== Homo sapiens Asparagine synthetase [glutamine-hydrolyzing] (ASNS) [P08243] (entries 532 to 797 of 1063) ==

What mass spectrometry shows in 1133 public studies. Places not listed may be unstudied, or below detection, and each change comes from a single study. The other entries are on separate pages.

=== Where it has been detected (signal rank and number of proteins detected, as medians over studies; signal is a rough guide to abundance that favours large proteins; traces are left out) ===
  THP-1 cells (Homo sapiens with Mycobacterium marinum) | no. 2000 of 3100 (1 study)
  podocytes | no. 1900 of 2900 (1 study)
  NB4 cells | no. 2500 of 4900 (2 studies, 2400 to 2600)
  Tig120 fibroblasts | no. 2100 of 3500 (1 study)
  granulosa cells | no. 2400 of 4600 (3 studies, 2300 to 2700)
  HEL92.1.7 cells | no. 2700 of 5800 (1 study)
  SU-DIPGXIII cells | no. 1800 of 2600 (1 study)
  ARPE-19 cells | no. 2900 of 6600 (2 studies, 2500 to 3300)
  proximal tubular epithelial cells | no. 2900 of 6400 (1 study)
  bronchial epithelial cells | no. 2700 of 5500 (1 study)
  HK-2 cells (Homo sapiens with Severe acute respiratory syndrome coronavirus 2) | no. 2400 of 4300 (1 study)
  KG-1 cells | no. 2800 of 6000 (1 study)
  SK-N-SH cells | no. 2100 of 3300 (1 study)
  colorectal tumor | no. 2900 of 6100 (3 studies, 2400 to 3500)
  esophagus | no. 2800 of 5800 (3 studies, 1900 to 3900)
  C-28/I2 cells | no. 2300 of 3800 (1 study)
  SK-MEL-239 cells | no. 2500 of 4700 (1 study)
  gingival fibroblasts (Homo sapiens with Human alphaherpesvirus 1) | no. 2700 of 5200 (1 study)
  temporal cortex | no. 2600 of 4800 (2 studies, 2300 to 2900)
  HSC-6 cells | no. 2100 of 3200 (1 study)
  EOL-1 cells | no. 2900 of 5900 (1 study)
  kidney | no. 3000 of 6400 (1 study)
  HFF cells infected with parasites (Toxoplasma gondii with Homo sapiens) | no. 2400 of 4000 (1 study)
  prefrontal cortex | no. 3500 of 8500 (1 study)
  SKOV3-IP1 cells | no. 3100 of 6300 (1 study)
  pelvis bone marrow | no. 2900 of 5500 (1 study)
  brain organoids (Homo sapiens with Oropouche virus) | no. 2900 of 5200 (1 study)
  SK-OV-3 cells | no. 2500 of 3900 (2 studies, 1700 to 3300)
  brain microvascular endothelial cells | no. 2600 of 4100 (3 studies, 2300 to 2800)
  vertebra | no. 3000 of 5700 (1 study)
  HBEC3-KT cells | no. 2700 of 4600 (1 study)
  cerebral cortex | no. 3000 of 5500 (3 studies, 1400 to 3400)
  CD4+CCR6+ T cells | no. 2900 of 5000 (1 study)
  hippocampus | no. 2600 of 4200 (3 studies, 2600 to 3100)
  QH cells | no. 2400 of 3500 (1 study)
  head and neck squamous cell carcinoma tumor | no. 3900 of 9200 (1 study)
  SCC13 cells | no. 2700 of 4400 (1 study)
  PL-21 cells | no. 3100 of 5700 (1 study)
  BT-20 cells | no. 3200 of 6000 (2 studies, 1500 to 4900)
  premotor cortex | no. 2500 of 3700 (1 study)
  NBL-S cells | no. 2600 of 3900 (1 study)
  monocyte-derived mature dendritic cells | no. 2700 of 3800 (1 study)
  pericytes | no. 3500 of 6500 (1 study)
  2-cell embryo | no. 3400 of 6100 (1 study)
  lung adenocarcinoma cells | no. 3700 of 7100 (2 studies, 2700 to 4800)
  mammary xenograft tumor (Homo sapiens with Mus musculus) | no. 4000 of 8100 (1 study)
  ML-2 cells | no. 3400 of 5800 (1 study)
  pancreatic tumor | no. 4000 of 8200 (2 studies, 3500 to 4600)
  pericytes (Homo sapiens with Severe acute respiratory syndrome coronavirus 2) | no. 3600 of 6500 (1 study)
  pleura | no. 3300 of 5500 (1 study)
  hCMEC/D3 cells | no. 3300 of 5500 (2 studies, 1500 to 5100)
  blood neutrophils | no. 3300 of 5000 (1 study)
  pericytes (Homo sapiens with Human immunodeficiency virus 1 with Severe acute respiratory syndrome coronavirus 2) | no. 3700 of 6500 (1 study)
  skull | no. 3300 of 5100 (1 study)
  organotypic epidermis | no. 3800 of 6700 (1 study)
  intestinal organoid monolayers (Homo sapiens with microbial community) | no. 3700 of 6300 (1 study)
  dentate gyrus | no. 3300 of 4900 (1 study)
  VCaP cells | no. 3800 of 6300 (2 studies, 3500 to 4100)
  SET-2 cells | no. 3800 of 5900 (1 study)
  astrocytes (Homo sapiens with Severe acute respiratory syndrome coronavirus 2) | no. 3700 of 5600 (1 study)
  valve interstitial cells | no. 4400 of 7600 (1 study)
  PEO1 cells | no. 4100 of 6300 (1 study)
  peripheral blood leukemia cells | no. 3800 of 5600 (2 studies, 3800 to 3900)
  synovial membrane | no. 4500 of 7000 (1 study)

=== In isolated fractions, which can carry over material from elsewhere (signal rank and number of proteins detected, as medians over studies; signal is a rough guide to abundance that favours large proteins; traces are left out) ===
  HEK293 cells, cytosol | no. 100 of 3500 (1 study)
  K562 cells, NP-40-soluble fraction | no. 140 of 5400 (1 study)
  K562 cells, lysosomal insoluble fraction | no. 110 of 3600 (1 study)
  DOK cells, migrasomes | no. 130 of 2300 (1 study)
  HEK293 cells, soluble fraction | no. 240 of 4300 (1 study)
  Expi293F cells, extracellular vesicles | no. 200 of 2900 (1 study)
  fibroblasts, cytosol (Homo sapiens with Murine respirovirus) | no. 290 of 5900 (1 study)
  fibroblasts, cytosol | no. 300 of 6100 (1 study)
  HEK293T cells, extracellular vesicles | no. 200 of 2100 (3 studies, 190 to 730)
  Jurkat cells, extracellular vesicles | no. 260 of 3600 (1 study)
  HEK293T cells, lysosomes | no. 240 of 2700 (1 study)
  K562 cells, extracellular vesicles | no. 210 of 1700 (2 studies, 200 to 220)
  SW480 cells, culture medium | no. 350 of 3700 (2 studies, 250 to 460)
  RKO cells, culture medium | no. 280 of 2200 (1 study)
  MT-2 cells, culture medium (Homo sapiens with human T-lymphotropic virus 1) | no. 180 of 830 (1 study)
  HEK293T cells, FUS droplets | no. 310 of 2400 (1 study)
  H1299 cells, nuclear inclusions | no. 380 of 3300 (1 study)
  NCI-H2081 cells, culture medium | no. 250 of 1400 (1 study)
  AGS cells, extracellular vesicles (Homo sapiens with Helicobacter pylori) | no. 270 of 1600 (1 study)
  SW480 cells, extracellular vesicles | no. 280 of 1600 (2 studies, 240 to 320)
  HEK293 cells, culture medium | no. 340 of 2500 (1 study)
  SUIT-2 cells, culture medium | no. 300 of 1900 (1 study)
  fetal cortex cerebroids, cellular CHAPS-soluble fraction | no. 380 of 2700 (1 study)
  HCT116 cells, culture medium | no. 370 of 2400 (2 studies, 290 to 440)
  PANC-1 cells, culture medium | no. 300 of 1600 (1 study)
  MIA PaCa-2 cells, soluble fraction | no. 330 of 2000 (1 study)
  primary NK cells, extracellular vesicles | no. 310 of 1700 (1 study)
  AGS cells, extracellular vesicles | no. 290 of 1400 (1 study)
  RPE1 cells, DNA-protein cross-links | no. 360 of 2200 (1 study)
  HEK293T cells, culture medium | no. 310 of 1600 (1 study)
  MEG-01 cells, secretome | no. 380 of 2300 (1 study)
  naive pluripotent stem cells, chromatin | no. 590 of 5600 (1 study)
  HCT116 cells, extracellular vesicles | no. 340 of 1800 (1 study)
  U2OS cells, nucleus | no. 440 of 3100 (1 study)
  BJAB cells, cell surface | no. 250 of 940 (1 study)
  HEK293T cells, microsomes | no. 660 of 6400 (1 study)
  OE21 cells, culture medium | no. 290 of 1200 (1 study)
  IMR-90 cells, insoluble fraction | no. 720 of 7300 (1 study)
  HCT116 cells, membranes | no. 420 of 2400 (1 study)
  fibroblasts, culture medium | no. 360 of 1700 (1 study)
  PC-3 cells, extracellular vesicles | no. 520 of 3600 (1 study)
  HEK293F cells, cytosol | no. 470 of 2900 (1 study)
  HEK293F cells, cytoplasm | no. 700 of 5700 (1 study)
  MDA-MB-231 cells, cytosol | no. 620 of 4200 (1 study)
  COLO 205 cells, extracellular vesicles | no. 440 of 2100 (1 study)
  T128 cells, cell surface | no. 510 of 2800 (1 study)
  pancreatic cancer cell lines, culture medium | no. 640 of 4100 (1 study)
  Huh7 cells, cytoplasm | no. 760 of 5700 (1 study)
  breast fibroblasts, extracellular vesicles | no. 440 of 1900 (1 study)
  HCT116 cells, cytoplasm | no. 560 of 3000 (2 studies, 270 to 850)
  LNCaP cells, extracellular vesicles | no. 640 of 3800 (1 study)
  MIA PaCa-2 cells, cell surface | no. 380 of 1300 (1 study)
  MDA-MB-231 cells, culture medium | no. 560 of 2500 (2 studies, 540 to 580)
  angular gyrus, sarkosyl-insoluble fraction | no. 990 of 7500 (1 study)
  C-33 A cells, cytoplasm | no. 550 of 2300 (1 study)
  KM12L4a cells, culture medium | no. 600 of 2700 (1 study)
  LS1034 cells, culture medium | no. 880 of 5700 (1 study)
  NGP cells, plasma membrane | no. 890 of 5500 (1 study)
  HCT116 cells, nucleus | no. 780 of 4100 (2 studies, 480 to 1100)
  colorectal cancer organoids, culture medium | no. 740 of 3700 (1 study)
  LoVo cells, extracellular vesicles | no. 540 of 2000 (1 study)
  virions (Human betaherpesvirus 5 with Homo sapiens) | no. 680 of 2800 (1 study)
  iPSC-derived cortical neurons, insoluble fraction | no. 730 of 3200 (1 study)
  foreskin fibroblasts, cytoplasm | no. 990 of 5900 (1 study)
  AMO-1 cells, cell surface | no. 750 of 3300 (1 study)
  HT-29 cells, extracellular vesicles | no. 630 of 2300 (1 study)
  MCF-7 cells, extracellular vesicles | no. 600 of 2100 (1 study)
  lung cancer cell lines, culture medium | no. 850 of 4100 (1 study)
  colorectal cancer cell lines, culture medium | no. 860 of 4100 (1 study)
  cancer-associated fibroblasts, culture medium | no. 870 of 4100 (1 study)
  iPSC-derived astrocytes, extracellular vesicles | no. 850 of 3600 (1 study)
  virions (Zaire ebolavirus with Homo sapiens) | no. 820 of 3300 (1 study)
  MOLM-14 cells, extracellular vesicles | no. 760 of 2800 (1 study)
  MDA-MB-468 cells, culture medium | no. 710 of 2400 (1 study)
  SHEP21N cells, membranes | no. 880 of 3200 (1 study)
  BLaER1 cells, chromatin | no. 1100 of 4800 (1 study)
  L363 cells, cell surface | no. 860 of 3000 (1 study)
  iPSC-derived cardiac fibroblast matrix, decellularized extracellular matrix | no. 1200 of 5700 (1 study)
  K562 cells, lysosomes | no. 980 of 3700 (1 study)
  SU-DHL-5 cells, chromatin | no. 950 of 3400 (1 study)
  IMR-5 cells, plasma membrane | no. 1100 of 4500 (1 study)
  RPMI 8226 cells, cell surface | no. 960 of 3400 (1 study)
  SH-SY5Y cells, plasma membrane | no. 1300 of 4600 (1 study)
  LAPC-4 cells, extracellular vesicles | no. 1400 of 5600 (1 study)
  NLF cells, plasma membrane | no. 1200 of 4300 (1 study)
  HBEC34-KT cells, culture medium | no. 1400 of 5000 (1 study)
  engineered vascular tissue, ECM-enriched extract (guanidine) | no. 1700 of 7800 (1 study)
  engineered vascular tissue, soluble extract | no. 1800 of 8100 (1 study)
  fibroblasts, organelles (Homo sapiens with Murine respirovirus) | no. 1800 of 6700 (1 study)
  A549 cells, late endosomes (Homo sapiens with Influenza A virus) | no. 1900 of 7200 (1 study)
  IMR-90 cells, soluble fraction | no. 1900 of 7100 (1 study)
  A549 cells, early endosomes (Homo sapiens with Influenza A virus) | no. 2100 of 7400 (1 study)

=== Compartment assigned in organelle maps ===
  cytosol | U2OS cells, Flp-In 293 cells, HFFF2 cells, HEK293 cells, SGBS adipocytes, SGBS preadipocytes, THP-1 cells, iNeurons, CFBE41o- cells, A549 cells
  cytoplasm | MRC-5 cells, fibroblasts, liver

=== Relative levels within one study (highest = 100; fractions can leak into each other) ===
  PC-3 cells 100, RERF-LC-KJ cells 88, ABC-1 cells 24
  HCC1187 cells 100, LCC2 cells 73, HCC70 cells 72, SK-BR-3 cells 63, down to HCC1954 cells 50
  T47D cells 100, HCC1143 cells 71, SUM149PT cells 70, CAL-51 cells 68, down to BT-20 cells 49
  MDA-MB-231 cells 100, SUM185PE cells 87, BT-549 cells 63, MDA-MB-468 cells 47, down to MDA-MB-453 cells 28
  induced pluripotent stem cells 100, cortical neurons 18, neural progenitor cells 15
  embryonic stem cells 100, foreskin fibroblasts 61, embryoid bodies 37
  embryonic stem cells 100, foreskin fibroblasts 86, embryoid bodies 53
  HL-60 cells 100, SKM-1 cells 99, MOLM-13 cells 92, MV4-11 cells 91, down to RS4;11 cells 1
  SH-4 cells 100, RPMI-7951 cells 81, A375 cells 38, SK-MEL-3 cells 32, down to SK-MEL-1 cells 24
  TANOUE cells 100, KOPN-8 cells 55, CCRF-SB cells 50, P30-OHKUBO cells 47, down to COG-LL-394h cells 5
  COR-L24 cells 100, SU.86.86 cells 27, TT cells 16, KYSE-270 cells 15
  2102Ep cells 100, embryonic stem cells 34, foreskin fibroblasts 11
  MKN cells 100, NUGC cells 22, HFE cells 9
  iPSC-derived endothelial cells 100, induced pluripotent stem cells 63, HUVEC 8
  HEK293T cells 100, CAL-33 cells 69, Jurkat cells 47, SK-N-AS cells 34
  HCT116 cells 100, HEK293T cells 55, U2OS cells 49, RPE1 cells 32
  PLC/PRF/5 cells 100, HuH-6 cells 54, Hep3B cells 39, HepG2 cells 33, down to PH5CH hepatocytes 9
  K562 cells 100, A431 cells 19, BLM cells 15, NCI-H2030 cells 15, down to Jurkat cells 5
  MM.1S cells extracellular vesicles 100, U266 cells extracellular vesicles 10, H929 cells extracellular vesicles 3
  PANC-1 cells 100, SW1990 cells 72, AsPC-1 cells 71, MIA PaCa-2 cells 49, down to Panc 10.05 cells 32
  PLC/PRF/5 cells 100, Huh-6 cells 54, Hep3B cells 39, HepG2 cells 33, down to PH5CH cells 9
  GIN28 cells membranes 100, astrocytes membranes 29, GIN31 cells membranes 28, GIN8 cells membranes 26
  CaOV3 cells 100, A2780 cells 98, NIH:OVCAR-3 cells 68, OVSAHO cells 64, down to KURAMOCHI cells 3
  fractions of neural stem cells: cytosol 100, whole 81, nucleus 36
  K562 cells 100, NOMO-1 cells 48, MOLM-16 cells 17
  fractions of HEK293T cells: whole 100, microsomes 67, REEP5-positive ER membrane vesicles 32
  fractions of MDA-MB-231 cells: small extracellular vesicles 100, motile vesicles 17, blebbisomes 13, large extracellular vesicles 11

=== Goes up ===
  human 22Rv1 prostate cancer cells; long-term zinc treatment vs untreated: 2.5-fold (n=3)
  human 22Rv1 prostate cancer cells; PeS-9 (4 µM, 48 h) vs DMSO vehicle: 2.4-fold (n=3)
  human A1847 ovarian cancer cells; dBET6-resistant vs parental: 1.8-fold (n=4)
  human A1847 ovarian cancer cells; thalidomide-degrader-resistant vs parental: 2.3-fold (n=4)
  human A375 melanoma cells; BRAF inhibitor-resistant vs sensitive A375 cells: 2.7-fold (n=3)
  human A375 melanoma cells; tunicamycin vs untreated, in parental cells: 14-fold (n=3, technical repeats)
  human A375 melanoma cells; 6-thioguanine vs untreated, in parental cells: 5.8-fold (n=3, technical repeats)
  human A375 melanoma cells; CR-1-31-B (10 nM, 36 h) vs DMSO: 1.8-fold (n=4)
  BRAF-inhibitor-resistant human A375R melanoma cells selected with PLX4032; CR-1-31-B (10 nM, 36 h) vs DMSO: 1.9-fold (n=4)
  human A549 lung adenocarcinoma cells pre-treated with interferon alpha; RTCB knockout vs non-targeting control, both pre-treated with interferon alpha: 2.1-fold (n=4)
  human A549-ACE2 cells; tubercidin vs DMSO, SARS-CoV infected: 1.7-fold (n=4)
  human A549-ACE2 cells; tubercidin vs DMSO, SARS-CoV-2 infected: 1.8-fold (n=4)
  adrenal gland tissue from children; adrenocortical tumour vs normal adrenal tissue: 1.7-fold (n=32)
  differentiated polarized monolayers of human ARPE-19 cells; LPS (24 h) vs untreated: 2.7-fold (n=3)
  primary B cells isolated from human peripheral blood and cultured; EBV infection (2 days) vs uninfected: 4.5-fold (n=3)
  primary B cells isolated from human peripheral blood and cultured; EBV infection (4 days) vs uninfected: 5.6-fold (n=3)
  primary B cells isolated from human peripheral blood and cultured; EBV infection (7 days) vs uninfected: 4.6-fold (n=3)
  primary B cells isolated from human peripheral blood and cultured; EBV infection (14 days) vs uninfected: 4.7-fold (n=3)
  primary B cells isolated from human peripheral blood and cultured; EBV infection (28 days) vs uninfected: 4.5-fold (n=3)
  human BE(2)-C MYCN-amplified neuroblastoma cells; MitoQ vs untreated: 2-fold (n=3)
  cytoplasmic fraction of human BEAS-2B bronchial epithelial cells; urban particulate matter (125 µg/mL, 24 h) vs unexposed: 21-fold (n=3)
  primary human brain microvascular endothelial cells grown in culture; 50 µM morphine (24 h) vs untreated: 1.6-fold (n=3)
  human BT-549 breast cancer cells vs human MCF-10A breast epithelial cells; BT-549 triple-negative breast cancer cells vs non-tumorigenic MCF-10A cells: 1.6-fold (n=9)
  human BxPC-3 pancreatic ductal adenocarcinoma cells; RS-35d (20 µM, 24 h) vs DMSO vehicle: 14-fold (n=3)
  human Calu-3 cells; SARS-CoV-2 infection (24 h) vs mock: 1.5-fold (n=3)
  primary chronic lymphocytic leukemia B cells from peripheral blood of patients, cultured ex vivo; 12 h after BCR stimulation vs before stimulation: 5.1-fold (n=6)
  primary chronic lymphocytic leukemia B cells from peripheral blood of patients, cultured ex vivo; 24 h after BCR stimulation vs before stimulation: 16-fold (n=6)
  primary chronic lymphocytic leukemia B cells from peripheral blood of patients, cultured ex vivo; 48 h after BCR stimulation vs before stimulation: 69-fold (n=6)
  primary chronic lymphocytic leukemia B cells from peripheral blood of patients, cultured ex vivo; 96 h after BCR stimulation vs before stimulation: 78-fold (n=6)
  colon tissue from colorectal cancer patients; colorectal cancer tumor vs adjacent normal tissue: 2.5-fold (n=45)
  primary human coronary artery endothelial cells cultured for 7 days; 1% O2 vs 20% O2 for 7 days: 1.8-fold (n=5)
  cultured human cells; covalent PIN1 inhibitor CL41 vs DMSO: 1.5-fold (n=2)
  human cultured cells; cysteine vs untreated: 1.7-fold (n=3)
  human DU145 prostate cancer cells; GC7 vs untreated: 2-fold (n=3)
  FACS-sorted erythroid cells from in vitro differentiation of human CD34+ hematopoietic stem and progenitor cells; late basophilic stage vs proerythroblast/early basophilic stage: 1.9-fold (n=4)
  FACS-sorted erythroid cells from in vitro differentiation of human CD34+ hematopoietic stem and progenitor cells; polychromatophilic stage vs late basophilic stage: 1.7-fold (n=4)
  laser-microdissected epithelial cells from human fallopian tube lesions and high-grade serous carcinoma; invasive carcinoma vs FOXJ1-negative epithelium: 3.4-fold (n=6)
  patient-derived GNS166 glioma stem cells; 5 µM DDI199 (48 h) vs untreated: 2-fold (n=3)
  patient-derived GNS166 glioma stem cells cultured as adherent neural stem cell cultures; 5 µM FRB44 vs untreated: 1.8-fold (n=4)
  patient-derived GNS166 glioma stem cells cultured as adherent neural stem cell cultures; 5 µM FRB56 vs untreated: 2.1-fold (n=4)
  human HAP1 cells; USP18 knockout vs wild type, both treated with IFN: 1.8-fold (n=3)
  human HCT116 colorectal carcinoma cells; auranofin vs untreated control: 1.8-fold (n=3)
  human HCT116 cells with auxin-inducible degron-tagged UPF1; auxin-induced UPF1 depletion (15 h) vs DMSO: 1.5-fold (n=5)
  human HCT116 cells with auxin-inducible degron-tagged UPF1; auxin-induced UPF1 depletion (18 h) vs DMSO: 1.6-fold (n=5)
  human HCT116 cells with auxin-inducible degron-tagged UPF1; auxin-induced UPF1 depletion (24 h) vs DMSO: 2-fold (n=4)
  human HCT15 colon cancer cells; 0.2 mM palmitic acid (24 h) vs BSA vehicle: 1.5-fold (n=6)
  urea-soluble insoluble fraction of human HEK293 cells transfected with huntingtin exon 1 constructs; Httex1 72Q vs Httex1 16Q: 6.2-fold (n=3)
  urea-soluble insoluble fraction of human HEK293 cells transfected with huntingtin exon 1 constructs; Httex1 72Q-GFP vs GFP alone: 11-fold (n=3)
  human Flp-In T-REx HEK293 cells inducibly expressing V5-FLAG-tagged GCase or empty vector; E326K GCase overexpression vs empty vector: 1.8-fold (n=2)
  human Flp-In T-REx HEK293 cells inducibly expressing V5-FLAG-tagged GCase or empty vector; L444P GCase overexpression vs empty vector: 1.3-fold (n=2)
  human HEK293 Flp-In T-REx cells; ATP5MG-tFT expression vs no fusion protein: 1.7-fold (n=4)
  human HEK293 Flp-In T-REx cells; ATP5MG-tFT vs ILE-Deg-tFT expression: 1.7-fold (n=4)
  human HEK293 cells; MFN2 knockout vs wild type: 1.8-fold (n=5)
  human HEK293 cells; SDHA knockout vs control: 2.1-fold (n=3)
  human HEK cells with inducible His-tagged SPG7; doxycycline-induced wild-type SPG7 vs uninduced (DMSO): 1.6-fold (n=5)
  human HEK cells with inducible His-tagged SPG7; doxycycline-induced SPG7 E409Q vs uninduced (DMSO): 1.6-fold (n=5)
  human HEK293T cells; DMAC1 knockout vs wild type: 1.7-fold (n=3)
  human HEK293T cells; NDUFA8 knockout vs wild type: 2.2-fold (n=3)
  human HEK293T cells; NDUFAF1 knockout vs wild type: 1.6-fold (n=3)
  human HEK293T cells; NDUFAF4 knockout vs wild type: 2.3-fold (n=3); this study has 3 more such comparisons
  human HEK293T cells; cysteine-free medium vs complete medium (24 h): 2.2-fold (n=4)
  human HEK293T cells; MG132 vs DMSO in cysteine-free medium: 2.3-fold (n=4)
  human HEK293T cells; cysteine-free vs cysteine-containing medium, non-targeting siRNA: 2.1-fold (n=3)
  human HEK293T cells; cysteine-free vs cysteine-containing medium, LRRC58 siRNA: 2.8-fold (n=3)
  human HEK293T cells; 0.2 mM CoCl2 (24 h) vs untreated: 1.5-fold (n=3)
  human hematopoietic stem cells cultured ex vivo; day 11 vs day 7 of culture: 2.5-fold (n=4)
  human Hep3B hepatoma cells with endogenous PNPLA3 (HiBiT-tagged); PNPLA3-I148M vs wild-type PNPLA3: 1.4-fold (n=8)
  differentiated human HepaRG liver cells; 10 µM tebufenpyrad vs DMSO control, 24 h: 2.4-fold (n=3)
  hepatic progenitor cells (day 9 of differentiation) derived from human embryonic stem cells; HNF4A DNA-binding domain deletion vs wild type, at day 9: 16-fold (n=4)
  hepatic progenitor cells (day 9 of differentiation) derived from human embryonic stem cells; HNF4A SUMO consensus motif mutant (K365R, D367A) vs wild type, at day 9: 5.4-fold (n=4)
  immature hepatocytes (day 16 of differentiation) derived from human embryonic stem cells; HNF4A DNA-binding domain deletion vs wild type, at day 16: 2.4-fold (n=4)
  human embryonic stem cell-derived skeletal muscle myotubes (GENEA016 line) differentiated in culture; follistatin vs untreated: 1.6-fold (n=3)
  human HFF-1 foreskin fibroblasts; HCMV infection (72 h) vs mock, in ZAP knockout cells: 1.9-fold (n=4)
  human HT29 colorectal cancer cells; PHD2 and GSTP1 double knockout vs control: 2.9-fold (n=3)
  human HT-29 colorectal adenocarcinoma cells; 25 µM mitragynine (24 h) vs DMSO vehicle: 2.7-fold (n=5)
  human HT-29 colorectal adenocarcinoma cells; 50 µM mitragynine (24 h) vs DMSO vehicle: 2.5-fold (n=5)
  human Huh7 hepatoma cells; SARS-CoV infection (24 h) vs mock: 1.5-fold (n=3)
  human Huh7 cells; 10 µM DUBTAC A1 (48 h) vs DMSO: 3.1-fold (n=3)
  human Huh7.5 hepatoma cells transduced with lentivirus; dengue virus 2 infection vs mock, in empty-vector control cells: 3.5-fold (n=5)
  proliferative early-passage human IMR90 lung fibroblasts; serum starvation (0.01% FBS, 1 day) vs complete medium: 5.4-fold (n=3)
  proliferative early-passage human IMR90 lung fibroblasts; hydrogen peroxide (2 h, lysed 24 h later) vs untreated: 2.9-fold (n=3)